Metabolites in blood neutrophils from healthy human donors

Neutrophils were isolated from the blood of healthy adults by density gradient centrifugation, dextran sedimentation and hypotonic lysis of red cells. Equal numbers of cells were extracted in cold methanol, acetonitrile and water, and the extracts were measured by targeted HILIC liquid chromatography–mass spectrometry with polarity switching. These donors were the healthy controls in a study of neutrophil metabolism in COVID-19.

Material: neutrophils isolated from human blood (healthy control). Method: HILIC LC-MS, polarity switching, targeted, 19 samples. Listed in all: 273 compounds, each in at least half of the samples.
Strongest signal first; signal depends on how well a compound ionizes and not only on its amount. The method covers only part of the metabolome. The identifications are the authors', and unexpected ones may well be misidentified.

rank	compound
1	Creatine
2	Taurine
3	Choline
4	Glutathione
5	Glutamine
6	Betaine
7	Proline
8	Carnitine
9	PC 34:1
10	Glycylglutamine
11	Phosphorylcholine
12	PC 36:2
13	PC 34:2
14	Glutamic acid
15	Lactic acid
16	Ergothioneine
17	SM 34:1;O2
18	N-Acetylhexosamine sulfate
19	CAR 3:0
20	PC 36:4
21	Arginine
22	ATP
23	Threonic acid
24	Malic acid
25	Acetylcholine
26	Hypotaurine
27	PC 38:4
28	Stachydrine
29	Hypoxanthine
30	PC 36:1
31	PS 36:1
32	Histamine
33	Creatinine
34	Histidine
35	Aspartic acid
36	PC 38:5
37	Leucine or Isoleucine
38	SM 32:1;O2
39	Alanine
40	PC 32:0
41	Ornithine
42	PC 32:1
43	Guanidoacetic acid
44	UDP-N-acetylglucosamine
45	Threonine
46	Glycerophosphocholine
47	Phosphoethanolamine
48	Citrulline
49	Uric acid
50	ADP
51	UDP-glucose
52	Phenylalanine
53	Lysine
54	N-Acetylserine
55	beta-Alanine
56	Leu-Pro
57	Tyrosine
58	trans-Aconitic acid
59	Valine
60	PC 40:5
61	Glutathione disulfide
62	2-Hydroxyglutaric acid
63	Gluconic acid
64	Glycine
65	Hydroxycitric acid
66	1-Methylhistidine
67	PC 40:6
68	Serine
69	Glucose 6-phosphate
70	CAR 4:0;OH
71	Orotic acid
72	2-Oxoglutaric acid
73	Dimethylarginine
74	PC 36:5
75	PS 40:6
76	Fructose 6-phosphate
77	Asparagine
78	S-Adenosylmethionine
79	dGDP
80	AMP
81	Trigonelline
82	Tryptophan
83	5'-Methylthioadenosine
84	Propionylcholine
85	Aminoisobutyric acid
86	PE 36:1
87	PE 38:1
88	PE 36:2
89	Sphingosine
90	myo-Inositol
91	3-Methylhistidine
92	PS 40:5
93	CAR 4:0
94	CDP-ethanolamine
95	NAD+
96	UTP
97	N6,N6,N6-Trimethyllysine
98	PC 40:4
99	CAR 5:0
100	PE 38:4
101	Methionine
102	PS 38:5
103	Adenosine
104	SM 36:2;O2
105	3-Methyl-2-oxovaleric acid
106	PC 32:2
107	Phosphodimethylethanolamine
108	PE 38:5
109	Dimethylglycine
110	Asp-Pro
111	Pyruvic acid
112	CAR 6:0
113	Glucosamine 6-sulfate
114	Pipecolic acid
115	Val-Lys
116	GABA
117	Pyroglutamic acid
118	PS 38:3
119	PE 36:3
120	Pentose
121	Ascorbic acid
122	Nicotinamide
123	cis-4-Hydroxyproline
124	Arginyl-alanine
125	Sedoheptulose 7-phosphate
126	IMP
127	PI 32:0
128	Citraconic acid
129	UDP
130	5-Aminolevulinic acid or trans-4-Hydroxyproline
131	N-Acetylhexosamine phosphate
132	Carnitinamide
133	GDP-mannose
134	Glutamyllysine
135	PE 38:6
136	Glu-Gln
137	2-Mannosyl-3-phosphoglycerate
138	Aspartylglucosamine
139	4-Guanidinobutanoic acid
140	Itaconic acid
141	Thioproline
142	Sphinganine
143	PE 34:1
144	CAR 5:0;OH
145	FA 20:2
146	CDP-choline
147	Phosphoenolpyruvic acid
148	PC 40:8
149	Fucose 1-phosphate
150	Ophthalmic acid
151	GDP
152	Kynurenine
153	CAR 8:0;OH
154	NADP+
155	CAR 8:0
156	PE 34:2
157	2-Phosphoglyceric acid or 3-Phosphoglyceric acid
158	PS 40:7
159	Glycerophosphoinositol
160	Ser-Arg
161	Guanine
162	3-Hydroxy-3-methylglutaric acid
163	4-Guanidinobutyric acid
164	N-Acetylmethionine
165	CAR 14:0;OH
166	CTP
167	S-Adenosylhomocysteine
168	N-Acetylalanine
169	Glycerophosphoethanolamine
170	Diphthamide
171	SM 36:1;O2
172	Fructose 1,6-bisphosphate
173	N-Acetylglycine
174	Glu-Asp
175	Azelaic acid
176	N,N-Dimethyllysine
177	CAR 6:0;OH
178	Pentose 5-phosphate
179	NADH
180	Taurocyamine
181	CAR 16:0;OH
182	PS 38:6
183	PS 36:4
184	N-Acetylasparagine
185	4alpha-Hydroxyformyl-4beta-methyl-5alpha-cholest-8-en-3beta-ol
186	Aminoadipic acid
187	Glutaric acid
188	Glu-Pro
189	CAR 10:0
190	PE 40:7
191	Leucyl-Valine
192	Homoarginine
193	N-Acetylneuraminic acid
194	Glycerol 3-phosphate
195	Hippuric acid
196	Glycerophosphoglycerol
197	PS 34:2
198	6-Phosphogluconic acid
199	CMP
200	Coenzyme A
201	N-Acetylhexosamine
202	Inosine
203	Uridine
204	N-Formylmethionine
205	Galacturonic acid
206	Hydroxypyruvic acid
207	Thr-Arg
208	1,3-Bisphosphoglyceric acid or 2,3-Bisphosphoglyceric acid
209	Dihydroxyacetone phosphate
210	Uracil
211	Dihydrouracil
212	Decanoic acid
213	GMP
214	2-Hydroxybutyric acid
215	Carnosine
216	UMP
217	CDP
218	Ala-Leu
219	Gly-Leu
220	Indoxyl sulfate
221	5-Glutamyltaurine
222	N-Acetylornithine
223	Allantoin
224	dCMP
225	Hydroxyphenyllactic acid or Homovanillic acid
226	Glucaric acid
227	Deoxyribose
228	Anserine
229	Glucosamine 6-phosphate
230	Ribose
231	Tyr-Arg
232	SAICAR
233	2-Oxoadipic acid
234	N-Acetylarginine
235	Xanthine
236	ADP-ribose
237	6-Phosphogluconolactone
238	Adenosine cyclic phosphate
239	Erythrose 4-phosphate
240	Glutamylcysteine
241	Cysteic acid
242	Acetyl-CoA
243	Sebacic acid
244	CAR 2:0
245	Quinolinic acid
246	Deoxypentose phosphate
247	N-Acetylcitrulline
248	N-Acetylcysteine
249	PE 40:5
250	Glu-Glu
251	N-Acetylglutamine
252	UDP-galacturonic acid
253	CAR 18:0
254	NADPH
255	Glucuronolactone
256	Alanyltyrosine
257	Orotidine
258	Glutarylcarnitine
259	Guanidinosuccinic acid
260	Methylguanine
261	dTDP-glucose
262	CAR 18:1
263	Guanosine
264	Cytidine cyclic phosphate
265	Sedoheptulose
266	Cytidine
267	Cystine
268	Sorbitol
269	CAR 16:1
270	Cystathionine
271	Phosphocreatine
272	AICAR
273	Glycineamideribotide

Creatine and taurine lead the list, followed by choline, glutathione, glutamine and betaine, consistent with the large taurine and glutathione pools that neutrophils use to buffer their oxidative burst. Ergothioneine and stachydrine are diet-derived compounds taken up from blood. Preparations made this way can carry some residual red cells and platelets.